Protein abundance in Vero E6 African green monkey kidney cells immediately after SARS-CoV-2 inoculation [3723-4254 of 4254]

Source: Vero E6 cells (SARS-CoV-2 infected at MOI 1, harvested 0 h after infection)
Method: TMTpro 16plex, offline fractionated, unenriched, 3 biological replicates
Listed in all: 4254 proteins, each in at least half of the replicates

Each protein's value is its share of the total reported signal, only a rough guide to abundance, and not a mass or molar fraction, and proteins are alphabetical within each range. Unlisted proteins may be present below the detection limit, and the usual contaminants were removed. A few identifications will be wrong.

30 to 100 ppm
A0A0D9QXT3 – Fibronectin type-III domain-containing protein
A0A0D9RDU1 – Alsin Rho guanine nucleotide exchange factor ALS2
A0A0D9RMA0 – Uncharacterized protein
A0A0D9RNR6 – Protein kinase domain-containing protein
A0A0D9RR70 – AAA_11 domain-containing protein
A0A0D9RVU0 – Phosphatidylinositol-4,5-bisphosphate 4-phosphatase
A0A0D9S0F4 – RING-type domain-containing protein
A0A0D9S1B2 – RING-type E3 ubiquitin transferase BRCA1
A0A0D9SDU5 – Large ribosomal subunit protein uL14m
A0A0D9SDX5 – WD repeat-containing protein 89
ACSS3 – Acyl-CoA synthetase short chain family member 3
ADNP – Activity dependent neuroprotector homeobox
AGFG1 – ArfGAP with FG repeats 1
ALAS1 – 5-aminolevulinate synthase
ARID2 – AT-rich interaction domain 2
ARL8B – ADP ribosylation factor like GTPase 8B
ASCC1 – Activating signal cointegrator 1 complex subunit 1
ATP6AP1 – ATPase H+ transporting accessory protein 1
ATXN1L – Ataxin 1 like
AURKA – Aurora kinase A
BDH1 – 3-hydroxybutyrate dehydrogenase 1
C2CD5 – C2 calcium dependent domain containing 5
CBR4 – Carbonyl reductase 4
CCDC59 – Coiled-coil domain containing 59
CCM2 – CCM2 scaffold protein
CDH17 – Cadherin 17
CDK18 – Cyclin dependent kinase 18
CLCF1 – Cardiotrophin like cytokine factor 1
CLK1 – CDC like kinase 1
COA1 – Cytochrome c oxidase assembly factor 1 homolog
COMMD1 – Copper metabolism domain containing 1
CPNE3 – Copine 3
CPT1A – Carnitine palmitoyltransferase 1A
CWC27 – CWC27 spliceosome associated cyclophilin
CYP2U1 – Cytochrome P450 family 2 subfamily U member 1
DCP1A – Decapping mRNA 1A
DDRGK1 – DDRGK domain containing 1
DFFA – DNA fragmentation factor subunit alpha
DHRS13 – Dehydrogenase/reductase 13
DPCD – Deleted in primary ciliary dyskinesia homolog (mouse)
DSG2 – Desmoglein 2
DTX3L – Deltex E3 ubiquitin ligase 3L
DYM – Dymeclin
ECD – Ecdysoneless cell cycle regulator
ECSIT – ECSIT signalling integrator
EIF4E – Eukaryotic translation initiation factor 4E
ERBB2 – Receptor protein-tyrosine kinase
FADS3 – Fatty acid desaturase 3
FANCG – FA complementation group G
FBRS – Fibrosin
FDX2 – 2Fe-2S ferredoxin-type domain-containing protein
FLVCR1 – Feline leukemia virus subgroup C cellular receptor 1
FRYL – FRY like transcription coactivator
FSD1 – Fibronectin type III and SPRY domain containing 1
GGCX – Gamma-glutamyl carboxylase
GOLPH3L – Golgi phosphoprotein 3 like
GON7 – GON7 subunit of KEOPS complex
GPN1 – GPN-loop GTPase
GPR107 – G protein-coupled receptor 107
GTF3C4 – General transcription factor IIIC subunit 4
HAUS7 – HAUS augmin like complex subunit 7
HPF1 – Histone PARylation factor 1
HSPA12A – Heat shock protein family A (Hsp70) member 12A
INTS10 – Integrator complex subunit 10
JMJD6 – Jumonji domain containing 6, arginine demethylase and lysine hydroxylase
KAT7 – Histone acetyltransferase
KIF18A – Kinesin-like protein
LCMT1 – Leucine carboxyl methyltransferase 1
LHPP – Phospholysine phosphohistidine inorganic pyrophosphate phosphatase
MAP2K3 – Mitogen-activated protein kinase kinase 3
MCAM – Melanoma cell adhesion molecule
MCRIP1 – MAPK regulated corepressor interacting protein 1
MED15 – Mediator of RNA polymerase II transcription subunit 15
METTL14 – Methyltransferase like 14
MON1B – MON1 homolog B, secretory trafficking associated
MRPS2 – Mitochondrial ribosomal protein S2
MTO1 – Mitochondrial tRNA translation optimization 1
MXRA7 – Matrix remodeling associated 7
NAA35 – N(alpha)-acetyltransferase 35, NatC auxiliary subunit
NDUFAF1 – NADH:ubiquinone oxidoreductase complex assembly factor 1
NDUFV2 – NADH:ubiquinone oxidoreductase core subunit V2
NELFE – Negative elongation factor complex member E
NENF – Neudesin neurotrophic factor
NFYA – Nuclear transcription factor Y subunit alpha
NOTCH2 – Notch receptor 2
NR2F6 – Nuclear receptor subfamily 2 group F member 6
NUBP1 – Nucleotide binding protein 1
OFD1 – OFD1 centriole and centriolar satellite protein
ORC2 – Origin recognition complex subunit 2
P3H4 – Prolyl 3-hydroxylase family member 4 (non-enzymatic)
PCID2 – PCI domain containing 2
PCLAF – PCNA-associated factor
PHF8 – PHD finger protein 8
PHKG2 – Phosphorylase kinase catalytic subunit gamma 2
PIAS4 – Protein inhibitor of activated STAT 4
PIEZO1 – Piezo-type mechanosensitive ion channel component
PIR – Pirin
POLA2 – DNA polymerase alpha subunit B
POLE – DNA polymerase epsilon catalytic subunit
POLR3B – DNA-directed RNA polymerase subunit beta
PPAT – Amidophosphoribosyltransferase
PPT2 – Palmitoyl-protein thioesterase 2
PSMB2 – Proteasome subunit beta
PSME4 – Proteasome activator subunit 4
PTCD2 – Pentatricopeptide repeat domain 2
PTDSS2 – Phosphatidylserine synthase 2
RAB43 – RAB43, member RAS oncogene family
RABEPK – Rab9 effector protein with kelch motifs
RAD18 – RAD18 E3 ubiquitin protein ligase
RAI1 – Retinoic acid induced 1
RASA2 – RAS p21 protein activator 2
RBMS2 – RNA binding motif single stranded interacting protein 2
REPIN1 – Replication initiator 1
RILPL2 – Rab interacting lysosomal protein like 2
RNGTT – mRNA-capping enzyme
RPP25L – Ribonuclease P/MRP subunit p25 like
RSRC1 – Arginine and serine rich coiled-coil 1
SAT2 – Spermidine/spermine N1-acetyltransferase family member 2
SENP8 – SUMO peptidase family member, NEDD8 specific
SHMT1 – Serine hydroxymethyltransferase
SIRT3 – NAD-dependent protein deacetylase
SLC9A6 – Sodium/hydrogen exchanger
SNX5 – Sorting nexin
SPTY2D1 – SPT2 chromatin protein domain containing 1
SRSF10 – Serine and arginine rich splicing factor 10
ST3GAL1 – ST3 beta-galactoside alpha-2,3-sialyltransferase 1
ST7 – Suppression of tumorigenicity 7
STAT6 – Signal transducer and activator of transcription
SUGT1 – SGT1 homolog, MIS12 kinetochore complex assembly cochaperone
SUMF2 – Sulfatase modifying factor 2
SUPT20H – SPT20 homolog, SAGA complex component
TAOK2 – TAO kinase 2
TAPBP – TAP binding protein
TECPR1 – Tectonin beta-propeller repeat containing 1
THBS1 – Thrombospondin 1
TKFC – Triokinase and FMN cyclase
TLCD3A – TLC domain containing 3A
TMCO6 – Transmembrane and coiled-coil domains 6
TRAPPC12 – Trafficking protein particle complex 12
TRAPPC5 – Trafficking protein particle complex subunit 5
TRIM4 – Tripartite motif containing 4
TRMT2A – tRNA methyltransferase 2 homolog A
TSEN54 – tRNA splicing endonuclease subunit 54
TTC21B – Tetratricopeptide repeat domain 21B
TTC5 – Tetratricopeptide repeat domain 5
UBE2G1 – Ubiquitin conjugating enzyme E2 G1
UBE2L6 – Ubiquitin conjugating enzyme E2 L6
UBFD1 – Ubiquitin family domain containing 1
UNK – Unk zinc finger
UNKL – Unk like zinc finger
UPF3B – UPF3B regulator of nonsense mediated mRNA decay
WAC – WW domain containing adaptor with coiled-coil
WDR73 – WD repeat domain 73
XRCC1 – X-ray repair cross complementing 1
ZDHHC20 – Palmitoyltransferase
ZNF22 – Zinc finger protein 22

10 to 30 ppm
A0A0D9QUH5 – AAA+ ATPase domain-containing protein
A0A0D9R2G2 – Prefoldin subunit 3
A0A0D9R343 – Uncharacterized protein
A0A0D9R4P8 – Cyclin-dependent kinases regulatory subunit
A0A0D9R735 – Ig-like domain-containing protein
A0A0D9RBZ1 – L antigen family member 3
A0A0D9RJH6 – Thiolase N-terminal domain-containing protein
A0A0D9RNM3 – Reticulon
A0A0D9RPX3 – IBB domain-containing protein
A0A0D9RVJ2 – ACB domain-containing protein
A0A0D9RWH4 – Mitotic spindle organizing protein 2B
A0A0D9SDZ2 – Ubiquitin-fold modifier-conjugating enzyme 1
ABAT – 4-aminobutyrate aminotransferase
ABCD3 – ATP binding cassette subfamily D member 3
ABLIM3 – Actin binding LIM protein family member 3
ACADVL – Acyl-CoA dehydrogenase very long chain
ACTR5 – Actin related protein 5
ADAM9 – ADAM metallopeptidase domain 9
AGFG2 – ArfGAP with FG repeats 2
AKAP17A – A-kinase anchoring protein 17A
ANGEL1 – Angel homolog 1
ANKS1A – Ankyrin repeat and sterile alpha motif domain containing 1A
APC – APC regulator of WNT signaling pathway
APTX – Aprataxin
ARHGEF10 – Rho guanine nucleotide exchange factor 10
ARIH1 – RBR-type E3 ubiquitin transferase
ARMCX4 – Armadillo repeat containing X-linked 4
ASAP1 – ArfGAP with SH3 domain, ankyrin repeat and PH domain 1
ASCC2 – Activating signal cointegrator 1 complex subunit 2
ASPSCR1 – ASPSCR1 tether for SLC2A4, UBX domain containing
ATP9B – Phospholipid-transporting ATPase
BAD – BCL2 associated agonist of cell death
BCL2L2 – BCL2 like 2
BCLAF3 – BCLAF1 and THRAP3 family member 3
BCS1L – BCS1 homolog, ubiquinol-cytochrome c reductase complex chaperone
BICDL1 – BICD family like cargo adaptor 1
BLOC1S1 – Biogenesis of lysosomal organelles complex 1 subunit 1
BNIP2 – BCL2 interacting protein 2
BRCC3 – MPN domain-containing protein
BRD2 – Bromodomain containing 2
BRF1 – BRF1 RNA polymerase III transcription initiation factor subunit
BUD13 – BUD13 homolog
C1orf131 – Chromosome 1 open reading frame 131
C2orf49 – Chromosome 2 open reading frame 49
C7orf25 – Chromosome 7 open reading frame 25
CANT1 – Calcium activated nucleotidase 1
CAP2 – Adenylyl cyclase-associated protein
CAPN7 – Calpain 7
CCDC134 – Coiled-coil domain containing 134
CCDC61 – Coiled-coil domain containing 61
CCDC88C – Coiled-coil domain containing 88C
CCDC90B – Coiled-coil domain containing 90B
CCS – Copper chaperone for superoxide dismutase
CD151 – Tetraspanin
CDC25C – Cell division cycle 25C
CDC45 – Cell division cycle 45
CDC73 – Cell division cycle 73
CDK19 – Cyclin dependent kinase 19
CDK4 – Cyclin dependent kinase 4
CDK5RAP2 – CDK5 regulatory subunit associated protein 2
CDKAL1 – CDK5 regulatory subunit associated protein 1 like 1
CDYL – Chromodomain Y like
CEP164 – Centrosomal protein 164
CEP192 – Centrosomal protein 192
CEPT1 – Choline/ethanolamine phosphotransferase 1
CFAP36 – Cilia and flagella associated protein 36
CFAP410 – Cilia and flagella associated protein 410
CGNL1 – Cingulin like 1
CHCHD6 – MICOS complex subunit
CIAO3 – Cytosolic iron-sulfur assembly component 3
CINP – Cyclin dependent kinase 2 interacting protein
CNOT11 – CCR4-NOT transcription complex subunit 11
CNPY2 – Canopy FGF signaling regulator 2
COMMD2 – COMM domain containing 2
COPRS – Coordinator of PRMT5 and differentiation stimulator
CRAT – Carnitine O-acetyltransferase
CRYAB – Crystallin alpha B
CSNK2A2 – Casein kinase 2 alpha 2
CSTF2T – Cleavage stimulation factor subunit 2 tau variant
CTDSPL2 – CTD small phosphatase like 2
CUL7 – Cullin 7
CWC15 – CWC15 spliceosome associated protein homolog
CWF19L2 – CWF19 like cell cycle control factor 2
CYP51A1 – Cytochrome P450 family 51 subfamily A member 1
DAB2 – DAB adaptor protein 2
DAG1 – Dystroglycan 1
DBR1 – Debranching RNA lariats 1
DBT – Dihydrolipoamide acetyltransferase component of pyruvate dehydrogenase complex
DCBLD2 – Discoidin, CUB and LCCL domain containing 2
DCK – Deoxycytidine kinase
DDOST – Dolichyl-diphosphooligosaccharide--protein glycosyltransferase 48 kDa subunit
DDX11 – DEAD/H-box helicase 11
DDX49 – DEAD-box helicase 49
DENND5A – DENN domain containing 5A
DGKA – Diacylglycerol kinase
DICER1 – Dicer 1, ribonuclease III
DNAJA3 – DnaJ heat shock protein family (Hsp40) member A3
DPH5 – Diphthamide biosynthesis 5
DTNA – Dystrobrevin
DXO – Decapping exoribonuclease
DYNC2LI1 – Dynein cytoplasmic 2 light intermediate chain 1
EEPD1 – Endonuclease/exonuclease/phosphatase family domain containing 1
EIF4ENIF1 – Eukaryotic translation initiation factor 4E nuclear import factor 1
EIPR1 – EARP complex and GARP complex interacting protein 1
ELAC1 – ElaC ribonuclease Z 1
ELMSAN1 – ELM2 and Myb/SANT domain containing 1
EP300 – E1A binding protein p300
EPB41L5 – Erythrocyte membrane protein band 4.1 like 5
ERCC5 – ERCC excision repair 5, endonuclease
ETV3 – ETS variant 3
EXOC3 – Exocyst complex component 3
FAM193B – Family with sequence similarity 193 member B
FAM20B – FAM20B glycosaminoglycan xylosylkinase
FAM219B – Family with sequence similarity 219 member B
FBXO22 – F-box protein 22
FBXO44 – F-box protein 44
FHL3 – Four and a half LIM domains 3
FPGS – Folylpolyglutamate synthase
FTCD – Formimidoyltransferase cyclodeaminase
GAB1 – GRB2 associated binding protein 1
GAR1 – H/ACA ribonucleoprotein complex subunit
GATC – Glutamyl-tRNA(Gln) amidotransferase subunit C, mitochondrial
GEMIN4 – Gem nuclear organelle associated protein 4
GGACT – Gamma-glutamylamine cyclotransferase
GNAI1 – G protein subunit alpha i1
GNL3L – G protein nucleolar 3 like
GPSM1 – G protein signaling modulator 1
GPX8 – Glutathione peroxidase
HDHD3 – Haloacid dehalogenase like hydrolase domain containing 3
HEATR5B – HEAT repeat containing 5B
HECTD4 – HECT domain E3 ubiquitin protein ligase 4
HMBS – Hydroxymethylbilane synthase
HOXB8 – Homeobox B8
HS3ST3B1 – Sulfotransferase
HSD17B7 – Hydroxysteroid 17-beta dehydrogenase 7
HTRA1 – HtrA serine peptidase 1
HTT – Huntingtin
IFI35 – Interferon induced protein 35
IFRD1 – Interferon related developmental regulator 1
IL18 – Interleukin-18
INO80B – PAPA-1 domain-containing protein
INPP5A – Inositol polyphosphate-5-phosphatase A
INPP5K – Inositol polyphosphate-5-phosphatase K
INSR – Tyrosine-protein kinase receptor
INTS11 – Integrator complex subunit 11
INTS4 – Integrator complex subunit 4
IP6K1 – Kinase
IQGAP3 – IQ motif containing GTPase activating protein 3
ITGAX – Integrin subunit alpha X
JMJD1C – Jumonji domain containing 1C
KANSL1 – KAT8 regulatory NSL complex subunit 1
KIAA1549 – KIAA1549
KIDINS220 – Kinase D interacting substrate 220
KIF18B – Kinesin-like protein
KIRREL1 – Kirre like nephrin family adhesion molecule 1
LEMD2 – LEM domain containing 2
LGALS8 – Galectin
LIG3 – DNA ligase
LPAR1 – Lysophosphatidic acid receptor 1
LRRC40 – Leucine rich repeat containing 40
LRSAM1 – Leucine rich repeat and sterile alpha motif containing 1
LTBP3 – Latent transforming growth factor beta binding protein 3
LZTFL1 – Leucine zipper transcription factor like 1
MAP3K4 – Mitogen-activated protein kinase kinase kinase 4
MARCH5 – Membrane associated ring-CH-type finger 5
MAST2 – Microtubule associated serine/threonine kinase 2
MAVS – Mitochondrial antiviral signaling protein
MELK – Non-specific serine/threonine protein kinase
METTL7A – Methyltransferase like 7A
METTL7B – Methyltransferase like 7B
METTL9 – Methyltransferase like 9
MIF4GD – MIF4G domain containing
MIOS – Meiosis regulator for oocyte development
MOB2 – MOB kinase activator 2
MRPL52 – Mitochondrial ribosomal protein L52
MRPS23 – Mitochondrial ribosomal protein S23
MRPS30 – Mitochondrial ribosomal protein S30
MRTFB – Myocardin related transcription factor B
MSI2 – Musashi RNA binding protein 2
MSL1 – MSL complex subunit 1
MTERF4 – Mitochondrial transcription termination factor 4
MTG2 – Mitochondrial ribosome associated GTPase 2
NASP – Nuclear autoantigenic sperm protein
NCDN – Neurochondrin
NCEH1 – Neutral cholesterol ester hydrolase 1
NCKIPSD – NCK interacting protein with SH3 domain
NDFIP2 – Nedd4 family interacting protein 2
NDOR1 – NADPH-dependent diflavin oxidoreductase 1
NDUFA12 – NADH dehydrogenase [ubiquinone] 1 alpha subcomplex subunit 12
NEO1 – Neogenin 1
NISCH – Nischarin
NME1 – Nucleoside diphosphate kinase
NMNAT3 – Nicotinamide-nucleotide adenylyltransferase
NPAT – Nuclear protein, coactivator of histone transcription
NSMCE3 – NSE3 homolog, SMC5-SMC6 complex component
NSMCE4A – Non-structural maintenance of chromosomes element 4
NTHL1 – Endonuclease III-like protein 1
NUP54 – Nucleoporin 54
OLA1 – Obg like ATPase 1
ORC4 – Origin recognition complex subunit 4
OSGEP – Probable tRNA N6-adenosine threonylcarbamoyltransferase
OXA1L – OXA1L mitochondrial inner membrane protein
PABPC5 – Poly(A) binding protein cytoplasmic 5
PACS2 – Phosphofurin acidic cluster sorting protein 2
PACSIN2 – Protein kinase C and casein kinase substrate in neurons 2
PACSIN3 – Protein kinase C and casein kinase substrate in neurons 3
PAK4 – Non-specific serine/threonine protein kinase
PARP4 – Poly [ADP-ribose] polymerase
PAX6 – Paired box 6
PAX8 – Paired box 8
PAXIP1 – PAX interacting protein 1
PCDH1 – Protocadherin 1
PCNX3 – Pecanex 3
PDCL – Phosducin like
PDSS1 – Decaprenyl diphosphate synthase subunit 1
PEF1 – Penta-EF-hand domain containing 1
PHC2 – Polyhomeotic homolog 2
PHF2 – PHD finger protein 2
PHF23 – PHD finger protein 23
PHYHIPL – Phytanoyl-CoA 2-hydroxylase interacting protein like
PIGQ – Phosphatidylinositol glycan anchor biosynthesis class Q
PKP3 – Plakophilin 3
PKP4 – Plakophilin 4
PLEKHG4 – Pleckstrin homology and RhoGEF domain containing G4
PLEKHO2 – PH domain-containing protein
PNKP – Polynucleotide kinase 3-phosphatase
PNPLA7 – Patatin like phospholipase domain containing 7
POLG2 – DNA polymerase gamma 2, accessory subunit
POLR2G – RNA polymerase II subunit G
PPM1A – Protein phosphatase, Mg2+/Mn2+ dependent 1A
PPP1R13B – Protein phosphatase 1 regulatory subunit 13B
PRCC – Proline rich mitotic checkpoint control factor
PRKAR2B – Protein kinase cAMP-dependent type II regulatory subunit beta
PSMF1 – Proteasome inhibitor subunit 1
PTPN1 – Tyrosine-protein phosphatase non-receptor type
PTPRS – Protein tyrosine phosphatase receptor type S
PYURF – PIGY upstream reading frame
QPCTL – Glutaminyl-peptide cyclotransferase like
QTRT1 – Queuine tRNA-ribosyltransferase catalytic subunit 1
R3HDM4 – R3H domain containing 4
RAB22A – RAB22A, member RAS oncogene family
RABEP2 – Rabaptin, RAB GTPase binding effector protein 2
RADX – RPA1 related single stranded DNA binding protein, X-linked
RALGAPA1 – Ral GTPase activating protein catalytic alpha subunit 1
RBM15B – RNA binding motif protein 15B
RBM4B – RNA binding motif protein 4B
RBMS1 – RNA binding motif single stranded interacting protein 1
RDH14 – Retinol dehydrogenase 14
RETREG3 – Reticulophagy regulator family member 3
REXO1 – RNA exonuclease 1 homolog
REXO2 – RNA exonuclease 2
RHBDF2 – Rhomboid 5 homolog 2
RNASEH1 – Ribonuclease H1
RNF185 – Ring finger protein 185
RPAP1 – RNA polymerase II associated protein 1
RSBN1 – Round spermatid basic protein 1
SATB2 – DNA-binding protein SATB
SBNO1 – Strawberry notch homolog 1
SELENOO – Selenoprotein O
SEM1 – 26S proteasome complex subunit SEM1
SEMA7A – Semaphorin 7A (John Milton Hagen blood group)
SETD7 – Histone-lysine N-methyltransferase SETD7
SEZ6L2 – Seizure related 6 homolog like 2
SFXN3 – Sidoreflexin
SH2B1 – SH2B adaptor protein 1
SH3KBP1 – SH3 domain containing kinase binding protein 1
SIRT2 – NAD-dependent protein deacetylase
SIRT6 – Sirtuin 6
SLC16A1 – Solute carrier family 16 member 1
SMARCD2 – SWI/SNF related, matrix associated, actin dependent regulator of chromatin, subfamily d, member 2
SNAPC5 – Small nuclear RNA activating complex polypeptide 5
SNX29 – Sorting nexin 29
SPIRE1 – Spire type actin nucleation factor 1
SPNS2 – Sphingolipid transporter 2
SREBF1 – Sterol regulatory element binding transcription factor 1
STK16 – Serine/threonine kinase 16
STRBP – Spermatid perinuclear RNA binding protein
STRN – Striatin
STX1B – Syntaxin 1B
STX3 – Syntaxin 3
STX8 – Syntaxin 8
SUFU – Suppressor of fused homolog
SULF2 – Extracellular sulfatase
TAZ – Tafazzin family protein
TBC1D10A – TBC1 domain family member 10A
TBC1D4 – TBC1 domain family member 4
TBCK – TBC1 domain containing kinase
TCAF1 – TRPM8 channel associated factor 1
TCEAL4 – Transcription elongation factor A like 4
TDRD7 – Tudor domain containing 7
TENT4B – Terminal nucleotidyltransferase 4B
TEP1 – Telomerase associated protein 1
TES – Testin LIM domain protein
TGIF1 – TGFB induced factor homeobox 1
TJP2 – Tight junction protein 2
TMEM177 – Transmembrane protein 177
TMEM9 – Transmembrane protein 9
TNRC6A – Trinucleotide repeat containing adaptor 6A
TNRC6B – Trinucleotide repeat containing adaptor 6B
TONSL – Tonsoku like, DNA repair protein
TP53BP1 – Tumor protein p53 binding protein 1
TRIM14 – Tripartite motif containing 14
TRIM24 – Tripartite motif containing 24
TRMT1 – tRNA (guanine(26)-N(2))-dimethyltransferase
TRMT11 – tRNA methyltransferase 11 homolog
TRMU – tRNA 5-methylaminomethyl-2-thiouridylate methyltransferase
TSC22D2 – TSC22 domain family member 2
TSC22D4 – TSC22 domain family member 4
TUFT1 – Tuftelin 1
UBE2Q1 – Ubiquitin conjugating enzyme E2 Q1
UBR1 – E3 ubiquitin-protein ligase
ULK1 – Unc-51 like autophagy activating kinase 1
UNC5D – Unc-5 netrin receptor D
UQCC3 – Ubiquinol-cytochrome c reductase complex assembly factor 3
URI1 – URI1 prefoldin like chaperone
USP11 – Ubiquitin carboxyl-terminal hydrolase
USP16 – Ubiquitin carboxyl-terminal hydrolase 16
USP8 – Ubiquitin carboxyl-terminal hydrolase
VPS26B – VPS26, retromer complex component B
VPS72 – Vacuolar protein sorting 72 homolog
VRK1 – VRK serine/threonine kinase 1
VWA5A – von Willebrand factor A domain containing 5A
WASF1 – WASP family member 1
WDR13 – WD repeat domain 13
WDR77 – WD repeat domain 77
WDYHV1 – WDYHV motif containing 1
WNK3 – WNK lysine deficient protein kinase 3
XPNPEP3 – X-prolyl aminopeptidase 3
YOD1 – YOD1 deubiquitinase
ZBTB10 – Zinc finger and BTB domain containing 10
ZBTB4 – Zinc finger and BTB domain containing 4
ZC3H15 – Zinc finger CCCH-type containing 15
ZC3H7B – Zinc finger CCCH-type containing 7B
ZCCHC3 – Zinc finger CCHC-type containing 3
ZFC3H1 – Zinc finger C3H1-type containing
ZFYVE26 – Zinc finger FYVE-type containing 26
ZHX1 – Zinc fingers and homeoboxes 1
ZNF318 – Zinc finger protein 318
ZNF574 – Zinc finger protein 574
ZNF800 – Zinc finger protein 800
ZRSR2 – Zinc finger CCCH-type, RNA binding motif and serine/arginine rich 2
ZSWIM8 – Zinc finger SWIM-type containing 8
ZZEF1 – Zinc finger ZZ-type and EF-hand domain containing 1
ZZZ3 – ZZ-type zinc finger-containing protein 3

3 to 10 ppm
A0A0D9QUN0 – CARD domain-containing protein
ABCC2 – ATP binding cassette subfamily C member 2
ARHGAP39 – Rho GTPase activating protein 39
BRIP1 – BRCA1 interacting protein C-terminal helicase 1
CFLAR – CASP8 and FADD like apoptosis regulator
COA4 – Cytochrome c oxidase assembly factor 4 homolog
CTDSP1 – CTD small phosphatase 1
CYHR1 – Cysteine and histidine rich 1
DAB2IP – DAB2 interacting protein
EPHX1 – Epoxide hydrolase
FCHSD1 – FCH and double SH3 domains 1
HAUS8 – HAUS augmin like complex subunit 8
KDM5A – Lysine demethylase 5A
KHNYN – KH and NYN domain containing
LONP2 – Lon protease homolog 2, peroxisomal
LRRC8C – Leucine rich repeat containing 8 VRAC subunit C
MAP7 – Microtubule associated protein 7
NEIL1 – Nei like DNA glycosylase 1
NFKBIL1 – NFKB inhibitor like 1
PRKAB1 – Protein kinase AMP-activated non-catalytic subunit beta 1
RIC1 – RIC1 homolog, RAB6A GEF complex partner 1
RPS6KB2 – Ribosomal protein S6 kinase
SPRY2 – Sprouty RTK signaling antagonist 2
SRPK1 – Protein kinase domain-containing protein
STK11IP – Serine/threonine kinase 11 interacting protein
TNK2 – Tyrosine kinase non receptor 2
ZDHHC8 – Palmitoyltransferase
ZNF462 – Zinc finger protein 462

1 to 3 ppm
FZD6 – Frizzled class receptor 6
HECTD3 – HECT domain E3 ubiquitin protein ligase 3
TAF8 – TATA-box binding protein associated factor 8
TOR1A – Torsin family 1 member A